**Proteins of human cerebral thrombi retrieved by thrombectomy in acute ischemic stroke (40–130 kDa gel portion)**

Clots blocking large brain arteries were removed by mechanical thrombectomy from patients in the acute phase of ischemic stroke, rinsed, homogenized in a urea-based detergent buffer and run briefly into a gel. The gel was cut at about 40 kDa, and this page covers the upper portion (roughly 40–130 kDa), digested with trypsin and analysed by label-free LC-MS/MS. A cerebral thrombus is a mesh of fibrin holding red blood cells, platelets and white blood cells, along with trapped plasma proteins. Samples from patients with different clinical outcomes are combined here.

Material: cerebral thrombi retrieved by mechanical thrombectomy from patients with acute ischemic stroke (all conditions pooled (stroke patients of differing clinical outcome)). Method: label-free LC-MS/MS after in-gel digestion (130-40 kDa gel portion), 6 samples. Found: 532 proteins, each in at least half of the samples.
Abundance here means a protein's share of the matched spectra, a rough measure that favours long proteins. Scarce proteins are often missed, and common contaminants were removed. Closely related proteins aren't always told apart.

| Rank | Symbol | Abundance (ppm) |
| --- | --- | --- |
| 1 | ALB | 51000 |
| 2 | MYH9 | 37000 |
| 3 | SPTA1 | 31000 |
| 4 | ACTN1 | 30000 |
| 5 | TLN1 | 29000 |
| 6 | FLNA | 29000 |
| 7 | SPTB | 29000 |
| 8 | HBA1 | 26000 |
| 9 | HBB | 25000 |
| 10 | ACTB | 24000 |
| 11 | VCL | 22000 |
| 12 | SLC4A1 | 17000 |
| 13 | ITGA2B | 14000 |
| 14 | FGB | 14000 |
| 15 | CAT | 12000 |
| 16 | F13A1 | 12000 |
| 17 | A2M | 11000 |
| 18 | LCP1 | 10000 |
| 19 | THBS1 | 9700 |
| 20 | ATP5F1B | 9200 |
| 21 | VCP | 8300 |
| 22 | FN1 | 8200 |
| 23 | FGG | 8000 |
| 24 | FGA | 7800 |
| 25 | ENO1 | 7500 |
| 26 | CLTC | 7400 |
| 27 | SERPINA1 | 7200 |
| 28 | TF | 7000 |
| 29 | C3 | 6700 |
| 30 | LTF | 6600 |
| 31 | SELENBP1 | 6600 |
| 32 | TUBA1B | 6500 |
| 33 | ACTN4 | 5900 |
| 34 | GDI2 | 5600 |
| 35 | ANK1 | 5600 |
| 36 | ITGB3 | 5100 |
| 37 | TUBB1 | 5000 |
| 38 | VIM | 5000 |
| 39 | PDIA3 | 4900 |
| 40 | GSN | 4900 |
| 41 | S100A9 | 4800 |
| 42 | CAND1 | 4600 |
| 43 | UBA1 | 4500 |
| 44 | CP | 4400 |
| 45 | TKT | 4000 |
| 46 | PKM | 3900 |
| 47 | MMP9 | 3900 |
| 48 | APEH | 3900 |
| 49 | SLC2A1 | 3800 |
| 50 | P0DOX5 | 3800 |
| 51 | CA1 | 3800 |
| 52 | ALDH1A1 | 3800 |
| 53 | SERPINF2 | 3700 |
| 54 | P4HB | 3700 |
| 55 | ITGAM | 3600 |
| 56 | LTA4H | 3500 |
| 57 | APOB | 3400 |
| 58 | ACTA1 | 3300 |
| 59 | HSPD1 | 3200 |
| 60 | HPX | 3200 |
| 61 | ITGA6 | 3200 |
| 62 | FERMT3 | 3100 |
| 63 | GPI | 3100 |
| 64 | CCT5 | 3000 |
| 65 | CCT8 | 3000 |
| 66 | PPP2R1A | 3000 |
| 67 | HSP90AA1 | 2900 |
| 68 | FLOT2 | 2800 |
| 69 | EPB42 | 2800 |
| 70 | HSPA8 | 2800 |
| 71 | CALR | 2800 |
| 72 | ACTR3 | 2800 |
| 73 | SLC2A3 | 2800 |
| 74 | PECAM1 | 2700 |
| 75 | GANAB | 2700 |
| 76 | CCT2 | 2700 |
| 77 | SERPINA3 | 2600 |
| 78 | ANXA6 | 2600 |
| 79 | MMRN1 | 2600 |
| 80 | PDCD6IP | 2500 |
| 81 | TYMP | 2500 |
| 82 | PDIA6 | 2500 |
| 83 | ORM1 | 2500 |
| 84 | ADD2 | 2400 |
| 85 | G6PD | 2400 |
| 86 | WDR1 | 2400 |
| 87 | ITGB2 | 2400 |
| 88 | APOA1 | 2400 |
| 89 | IGHM | 2300 |
| 90 | KPNB1 | 2300 |
| 91 | CD36 | 2300 |
| 92 | PGM2 | 2300 |
| 93 | ATP2A3 | 2300 |
| 94 | ALOX12 | 2300 |
| 95 | TPP2 | 2200 |
| 96 | STOM | 2200 |
| 97 | HP | 2200 |
| 98 | YWHAZ | 2200 |
| 99 | USP14 | 2200 |
| 100 | LDHB | 2100 |
| 101 | C4A | 2100 |
| 102 | HSPA5 | 2100 |
| 103 | PGK1 | 2000 |
| 104 | TUBB | 2000 |
| 105 | RPN2 | 2000 |
| 106 | PLG | 2000 |
| 107 | ALDOA | 2000 |
| 108 | SERPINC1 | 2000 |
| 109 | GC | 1900 |
| 110 | ADD1 | 1900 |
| 111 | ADSL | 1900 |
| 112 | TGM2 | 1900 |
| 113 | ITGB1 | 1900 |
| 114 | TBXAS1 | 1800 |
| 115 | MMP8 | 1800 |
| 116 | IGHA1 | 1800 |
| 117 | GCLC | 1800 |
| 118 | S100A8 | 1800 |
| 119 | STXBP2 | 1800 |
| 120 | CANX | 1700 |
| 121 | ITIH4 | 1700 |
| 122 | FLOT1 | 1700 |
| 123 | IQGAP1 | 1700 |
| 124 | CA2 | 1700 |
| 125 | ITGA2 | 1700 |
| 126 | PTGS1 | 1700 |
| 127 | PRDX2 | 1700 |
| 128 | DDB1 | 1600 |
| 129 | AHCY | 1600 |
| 130 | USP5 | 1600 |
| 131 | PSMD2 | 1600 |
| 132 | STIP1 | 1600 |
| 133 | DPP3 | 1600 |
| 134 | HSP90B1 | 1500 |
| 135 | IGHG2 | 1500 |
| 136 | GDI1 | 1500 |
| 137 | RPN1 | 1500 |
| 138 | OLFM4 | 1400 |
| 139 | PROS1 | 1400 |
| 140 | ANXA11 | 1400 |
| 141 | ATIC | 1400 |
| 142 | XPO1 | 1400 |
| 143 | EPB41 | 1400 |
| 144 | VWF | 1400 |
| 145 | ESYT1 | 1400 |
| 146 | AP2B1 | 1400 |
| 147 | TPM4 | 1400 |
| 148 | UNC13D | 1400 |
| 149 | ATP6V1A | 1400 |
| 150 | ACTR2 | 1300 |
| 151 | NPEPPS | 1300 |
| 152 | PNP | 1300 |
| 153 | CAST | 1300 |
| 154 | LDHA | 1300 |
| 155 | PARVB | 1300 |
| 156 | PRDX6 | 1300 |
| 157 | A1BG | 1300 |
| 158 | AGT | 1300 |
| 159 | DDI2 | 1200 |
| 160 | LMNB1 | 1200 |
| 161 | UGGT1 | 1200 |
| 162 | HK3 | 1200 |
| 163 | ANXA7 | 1200 |
| 164 | HRG | 1200 |
| 165 | IQGAP2 | 1200 |
| 166 | NAPRT | 1100 |
| 167 | PSMD1 | 1100 |
| 168 | CCT4 | 1100 |
| 169 | CORO1A | 1100 |
| 170 | HBD | 1100 |
| 171 | CAP1 | 1100 |
| 172 | PSMC2 | 1100 |
| 173 | CFH | 1100 |
| 174 | ANXA1 | 1000 |
| 175 | ORM2 | 1000 |
| 176 | ENDOD1 | 1000 |
| 177 | PEPD | 1000 |
| 178 | PGM1 | 1000 |
| 179 | MYL12A | 1000 |
| 180 | FASN | 1000 |
| 181 | IPO7 | 1000 |
| 182 | ACLY | 990 |
| 183 | PTPN6 | 990 |
| 184 | MPO | 990 |
| 185 | GSR | 990 |
| 186 | IMMT | 980 |
| 187 | ENO2 | 960 |
| 188 | GPD2 | 950 |
| 189 | PTPRC | 930 |
| 190 | PSMC3 | 930 |
| 191 | ERAP1 | 930 |
| 192 | ATP6V1B2 | 930 |
| 193 | GAPDH | 910 |
| 194 | VTN | 900 |
| 195 | CFB | 890 |
| 196 | HSPA4 | 880 |
| 197 | HSPA9 | 880 |
| 198 | CS | 880 |
| 199 | CCT7 | 870 |
| 200 | GP1BA | 850 |
| 201 | CSE1L | 850 |
| 202 | HSP90AB1 | 850 |
| 203 | PYGL | 840 |
| 204 | SRC | 840 |
| 205 | LAMP2 | 830 |
| 206 | MSN | 830 |
| 207 | PSMD6 | 820 |
| 208 | CAPN1 | 810 |
| 209 | TUBA4A | 810 |
| 210 | APMAP | 810 |
| 211 | AHSG | 810 |
| 212 | PSME1 | 800 |
| 213 | RHCE | 790 |
| 214 | PAICS | 790 |
| 215 | UQCRC1 | 790 |
| 216 | SERPING1 | 780 |
| 217 | PSMC4 | 780 |
| 218 | SPTBN1 | 770 |
| 219 | HLA-A | 750 |
| 220 | DIAPH1 | 740 |
| 221 | GNAI2 | 740 |
| 222 | RAP1B | 710 |
| 223 | ATP2A2 | 710 |
| 224 | ILK | 710 |
| 225 | HLA-B | 700 |
| 226 | CD226 | 700 |
| 227 | FBLN1 | 700 |
| 228 | ALDH16A1 | 700 |
| 229 | XPO7 | 700 |
| 230 | RNF123 | 700 |
| 231 | SEPTIN6 | 700 |
| 232 | VAT1 | 690 |
| 233 | AZGP1 | 690 |
| 234 | KNG1 | 690 |
| 235 | IPO5 | 690 |
| 236 | PFAS | 680 |
| 237 | CFL1 | 680 |
| 238 | GSS | 680 |
| 239 | PIP4K2A | 650 |
| 240 | AP1B1 | 650 |
| 241 | PRTN3 | 640 |
| 242 | PDIA4 | 640 |
| 243 | CLIC1 | 640 |
| 244 | TPM3 | 630 |
| 245 | FAH | 620 |
| 246 | RNH1 | 620 |
| 247 | UBAC1 | 610 |
| 248 | DMTN | 600 |
| 249 | AFM | 600 |
| 250 | ALAD | 590 |
| 251 | GOT1 | 590 |
| 252 | ACTR1A | 590 |
| 253 | DCTN2 | 580 |
| 254 | SPTAN1 | 570 |
| 255 | RTN4 | 570 |
| 256 | GSTO1 | 570 |
| 257 | SELP | 560 |
| 258 | HSPA1A | 560 |
| 259 | UBA52 | 560 |
| 260 | CPN2 | 540 |
| 261 | COPB1 | 540 |
| 262 | YWHAE | 540 |
| 263 | PFN1 | 540 |
| 264 | AP1G1 | 530 |
| 265 | TAGLN2 | 530 |
| 266 | CD47 | 530 |
| 267 | BPGM | 520 |
| 268 | LRG1 | 520 |
| 269 | PPIA | 520 |
| 270 | ESAM | 520 |
| 271 | APOH | 510 |
| 272 | IDE | 510 |
| 273 | USP9X | 490 |
| 274 | DCTN1 | 490 |
| 275 | ARPC2 | 480 |
| 276 | BSG | 480 |
| 277 | CPNE1 | 480 |
| 278 | RAD23A | 480 |
| 279 | LAP3 | 480 |
| 280 | CNDP2 | 480 |
| 281 | COPS3 | 480 |
| 282 | ACO2 | 470 |
| 283 | PGD | 470 |
| 284 | LAMP1 | 460 |
| 285 | CEACAM8 | 460 |
| 286 | UGP2 | 440 |
| 287 | RSU1 | 440 |
| 288 | CAPZB | 440 |
| 289 | PSMD5 | 440 |
| 290 | HK1 | 430 |
| 291 | ATP8A1 | 430 |
| 292 | AP2A1 | 430 |
| 293 | TALDO1 | 430 |
| 294 | CUL2 | 410 |
| 295 | ATL3 | 410 |
| 296 | F5 | 410 |
| 297 | RTN3 | 410 |
| 298 | TXNDC5 | 410 |
| 299 | SLC29A1 | 410 |
| 300 | MPP1 | 400 |
| 301 | BLMH | 400 |
| 302 | NNT | 400 |
| 303 | ANPEP | 400 |
| 304 | SURF4 | 400 |
| 305 | CORO1C | 400 |
| 306 | PKLR | 390 |
| 307 | ADAM10 | 390 |
| 308 | TPP1 | 390 |
| 309 | BLVRB | 390 |
| 310 | USP15 | 390 |
| 311 | HBG2 | 380 |
| 312 | TARS1 | 370 |
| 313 | PON1 | 370 |
| 314 | SLC44A2 | 370 |
| 315 | GYPA | 350 |
| 316 | SLC44A1 | 350 |
| 317 | GP1BB | 350 |
| 318 | NSF | 340 |
| 319 | ANXA3 | 340 |
| 320 | CLU | 340 |
| 321 | PLEC | 340 |
| 322 | PLEK | 340 |
| 323 | CDC37 | 340 |
| 324 | NAMPT | 330 |
| 325 | C4BPA | 330 |
| 326 | CD9 | 330 |
| 327 | CYBB | 330 |
| 328 | FH | 330 |
| 329 | IDH2 | 330 |
| 330 | VASP | 320 |
| 331 | UBE2O | 320 |
| 332 | TMEM63A | 320 |
| 333 | ITIH2 | 310 |
| 334 | PCYOX1L | 310 |
| 335 | EFEMP1 | 310 |
| 336 | ARL6IP5 | 310 |
| 337 | HNRNPK | 310 |
| 338 | C9 | 310 |
| 339 | VPS35 | 310 |
| 340 | PGM2L1 | 300 |
| 341 | M6PR | 300 |
| 342 | ASL | 300 |
| 343 | XPNPEP1 | 300 |
| 344 | PREP | 300 |
| 345 | BST1 | 300 |
| 346 | GARS1 | 300 |
| 347 | S100A4 | 300 |
| 348 | ATP6V1H | 300 |
| 349 | F2 | 300 |
| 350 | F11R | 290 |
| 351 | CHIT1 | 290 |
| 352 | TUBB4B | 290 |
| 353 | GET3 | 290 |
| 354 | PADI2 | 290 |
| 355 | C5 | 290 |
| 356 | NDUFS1 | 290 |
| 357 | APOA4 | 290 |
| 358 | MYL6 | 290 |
| 359 | ADSS2 | 280 |
| 360 | PPME1 | 280 |
| 361 | CD63 | 280 |
| 362 | EMILIN1 | 280 |
| 363 | EML2 | 280 |
| 364 | CUL4A | 280 |
| 365 | CALD1 | 270 |
| 366 | CD84 | 270 |
| 367 | ALDH9A1 | 270 |
| 368 | EPX | 270 |
| 369 | PDE5A | 270 |
| 370 | FCGR3B | 270 |
| 371 | PAFAH1B1 | 270 |
| 372 | NCKAP1 | 270 |
| 373 | P0DOX8 | 260 |
| 374 | EEF2 | 260 |
| 375 | AMPD2 | 260 |
| 376 | CUL1 | 260 |
| 377 | SDHA | 260 |
| 378 | RAB10 | 260 |
| 379 | PYGB | 260 |
| 380 | COPS4 | 260 |
| 381 | PRKCB | 260 |
| 382 | NEXN | 250 |
| 383 | STK24 | 250 |
| 384 | LTBP1 | 250 |
| 385 | HYOU1 | 250 |
| 386 | NID1 | 250 |
| 387 | ZYX | 240 |
| 388 | CUL3 | 240 |
| 389 | NBEAL2 | 240 |
| 390 | ATP6AP1 | 230 |
| 391 | MYO1F | 230 |
| 392 | CMTM5 | 230 |
| 393 | ATG7 | 230 |
| 394 | COPS2 | 220 |
| 395 | EEF1G | 220 |
| 396 | TXNRD1 | 220 |
| 397 | RAD23B | 220 |
| 398 | OGDH | 220 |
| 399 | GP9 | 220 |
| 400 | AMBP | 220 |
| 401 | HNRNPF | 220 |
| 402 | CDC42 | 220 |
| 403 | TMBIM1 | 220 |
| 404 | LSP1 | 220 |
| 405 | IGHV3-74 | 210 |
| 406 | VDAC2 | 210 |
| 407 | SLC14A1 | 210 |
| 408 | CCT3 | 210 |
| 409 | ADK | 210 |
| 410 | STIM1 | 210 |
| 411 | MVP | 210 |
| 412 | PA2G4 | 210 |
| 413 | ARPC1B | 210 |
| 414 | IGKC | 210 |
| 415 | RAB1A | 210 |
| 416 | TKFC | 210 |
| 417 | BASP1 | 210 |
| 418 | PTPRJ | 210 |
| 419 | TCN1 | 190 |
| 420 | STT3A | 190 |
| 421 | PPP3CA | 190 |
| 422 | PSMD11 | 190 |
| 423 | GPS1 | 190 |
| 424 | SUN2 | 180 |
| 425 | PFKL | 180 |
| 426 | WBP2 | 180 |
| 427 | YARS1 | 180 |
| 428 | CD44 | 180 |
| 429 | CCT6A | 180 |
| 430 | TMOD1 | 180 |
| 431 | IPO9 | 180 |
| 432 | ITIH1 | 180 |
| 433 | CCS | 180 |
| 434 | RHAG | 180 |
| 435 | NCSTN | 180 |
| 436 | MCU | 180 |
| 437 | P4HA3 | 170 |
| 438 | ECE1 | 170 |
| 439 | IGHG4 | 170 |
| 440 | CAPZA1 | 170 |
| 441 | ERO1A | 170 |
| 442 | ARHGAP1 | 170 |
| 443 | PPM1A | 170 |
| 444 | INF2 | 170 |
| 445 | CD82 | 170 |
| 446 | VDAC3 | 170 |
| 447 | DNM1L | 170 |
| 448 | PSME2 | 170 |
| 449 | WARS1 | 170 |
| 450 | C1S | 170 |
| 451 | CD14 | 170 |
| 452 | UBR4 | 170 |
| 453 | PPP6R3 | 160 |
| 454 | GSTP1 | 160 |
| 455 | RUVBL1 | 160 |
| 456 | USO1 | 160 |
| 457 | TM9SF2 | 160 |
| 458 | CRLF3 | 160 |
| 459 | UQCRC2 | 140 |
| 460 | SOD2 | 140 |
| 461 | GLUD1 | 140 |
| 462 | FBXO7 | 140 |
| 463 | HAGH | 140 |
| 464 | PDIA5 | 140 |
| 465 | OPA1 | 140 |
| 466 | TGFB1I1 | 140 |
| 467 | ICAM2 | 140 |
| 468 | DBNL | 140 |
| 469 | RIC8A | 130 |
| 470 | BUD13 | 130 |
| 471 | COPA | 130 |
| 472 | TM9SF3 | 130 |
| 473 | TPM2 | 130 |
| 474 | FCAR | 130 |
| 475 | KEL | 130 |
| 476 | HPRT1 | 130 |
| 477 | SERPINB1 | 130 |
| 478 | GCLM | 130 |
| 479 | CARM1 | 130 |
| 480 | GFUS | 130 |
| 481 | PRKCSH | 130 |
| 482 | EEF1A1 | 130 |
| 483 | RAB27B | 130 |
| 484 | ESD | 130 |
| 485 | YWHAG | 130 |
| 486 | F13B | 130 |
| 487 | RENBP | 130 |
| 488 | C4B | 130 |
| 489 | IGHV3-7 | 130 |
| 490 | ECM1 | 130 |
| 491 | SAMHD1 | 130 |
| 492 | CORO1B | 120 |
| 493 | GAPVD1 | 120 |
| 494 | ME2 | 120 |
| 495 | P0DOX2 | 120 |
| 496 | ATP1A1 | 120 |
| 497 | TCP1 | 120 |
| 498 | ALDH2 | 120 |
| 499 | HNRNPM | 120 |
| 500 | EHD3 | 120 |
| 501 | PRDX1 | 100 |
| 502 | PTX3 | 94 |
| 503 | CKAP4 | 94 |
| 504 | ITGAV | 94 |
| 505 | IDH1 | 94 |
| 506 | EIF3L | 91 |
| 507 | MDH2 | 90 |
| 508 | PLS3 | 90 |
| 509 | LBP | 90 |
| 510 | ALOX5AP | 90 |
| 511 | KALRN | 88 |
| 512 | CYFIP1 | 88 |
| 513 | CNN2 | 86 |
| 514 | RUVBL2 | 86 |
| 515 | TMX3 | 84 |
| 516 | MPIG6B | 84 |
| 517 | EPS15L1 | 83 |
| 518 | DPYSL2 | 83 |
| 519 | SEPTIN11 | 83 |
| 520 | PPBP | 82 |
| 521 | C1R | 82 |
| 522 | ICAM3 | 82 |
| 523 | CLEC1B | 82 |
| 524 | FKBP4 | 82 |
| 525 | NAE1 | 82 |
| 526 | GBE1 | 82 |
| 527 | MAPK1 | 82 |
| 528 | GYG1 | 80 |
| 529 | ATP6V0A1 | 80 |
| 530 | ZMPSTE24 | 80 |
| 531 | COPB2 | 80 |
| 532 | CAVIN2 | 80 |

The list brings together the main components of a clot: the red cell membrane skeleton (erythrocytic spectrins, band 3, ankyrin-1), platelet adhesion and cytoskeletal proteins (integrin alpha-IIb and beta-3, talin-1, vinculin, filamin-A, thrombospondin-1), fibrinogen chains with coagulation factor XIII, and neutrophil proteins such as lactotransferrin, MMP9, MMP8 and S100-A9. Trapped plasma proteins like albumin, alpha-2-macroglobulin and alpha-1-antitrypsin are also prominent. Values are each protein's share of the spectra in this gel portion, not absolute amounts. Because this page covers only the 40–130 kDa gel portion, smaller proteins are under-represented, and those that do appear, such as the hemoglobin chains, are likely carried over from the lower region.